**Rattus norvegicus Ciao1 Probable cytosolic iron-sulfur protein assembly protein CIAO1**

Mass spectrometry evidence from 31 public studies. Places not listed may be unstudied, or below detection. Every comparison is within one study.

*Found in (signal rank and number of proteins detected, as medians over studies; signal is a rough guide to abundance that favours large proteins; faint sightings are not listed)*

- thymus: no. 1200 of 3800 (1 study)
- NR8383 cells: no. 1600 of 6000 (1 study)
- PC12 cells: no. 1300 of 2900 (2 studies, 1300 to 1400)
- oligodendrocyte precursor cells: no. 1500 of 3400 (1 study)
- spleen: no. 1400 of 2600 (1 study)
- kidney: no. 2000 of 4000 (4 studies, 1500 to 4700)
- INS-1E cells: no. 3300 of 10000 (1 study)
- liver: no. 2200 of 4100 (5 studies, 1600 to 4600)
- INS-1 cells: no. 2500 of 4600 (1 study)
- lung: no. 3200 of 7600 (2 studies)
- astrocytes: no. 2200 of 3700 (1 study)
- cortical neurons: no. 2600 of 4700 (1 study)
- submandibular gland: no. 2600 of 4700 (1 study)
- right ventricle: no. 2900 of 5300 (1 study)
- right atrium: no. 3100 of 5700 (1 study)
- left ventricle: no. 3000 of 5400 (1 study)
- left atrium: no. 3100 of 5600 (1 study)
- cardiomyocytes: no. 3100 of 5500 (1 study)
- testis: no. 3400 of 5600 (1 study)
- spinal cord: no. 3600 of 6200 (3 studies, 2400 to 4000)
- hippocampus: no. 4500 of 8500 (2 studies, 3800 to 5100)
- heart: no. 4000 of 6700 (1 study)
- primitive heart tube: no. 4100 of 7100 (1 study)
- cultured neuronal cells: no. 4000 of 6300 (1 study)
- heart primordium: no. 4700 of 7200 (1 study)
- neurointermediate lobe of pituitary: no. 4800 of 7400 (2 studies, 4700 to 5000)

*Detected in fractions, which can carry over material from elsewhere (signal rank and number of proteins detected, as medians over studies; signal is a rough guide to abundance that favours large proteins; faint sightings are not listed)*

- INS-1E cells, cytoplasm: no. 2000 of 6800 (1 study)

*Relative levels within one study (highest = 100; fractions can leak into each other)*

- fractions of INS-1E cells: cytoplasm 100, whole 49, membranes 5, nucleus 5

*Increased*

- 1 day of differentiation vs undifferentiated myoblasts [membrane-enriched fraction of rat L6 myoblast cell line differentiated into myotubes]: 1.5× (n=3)
- 3 days of differentiation vs undifferentiated myoblasts [membrane-enriched fraction of rat L6 myoblast cell line differentiated into myotubes]: 2× (n=3)
- 7-day myotubes vs undifferentiated myoblasts [membrane-enriched fraction of rat L6 myoblast cell line differentiated into myotubes]: 2.7× (n=3)

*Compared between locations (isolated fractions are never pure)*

- membrane fraction vs total lysate [Rattus norvegicus INS-1E cells]: 11× lower (n=3)
- nucleus vs total lysate [Rattus norvegicus INS-1E cells]: 10× lower (n=3)
- kidney vs lung [Rattus norvegicus]: 2.3× higher (n=8, technical repeats)
- lung vs kidney [Rattus norvegicus]: 1.9× lower (n=4)
- testis vs kidney [Rattus norvegicus]: 1.7× lower (n=4)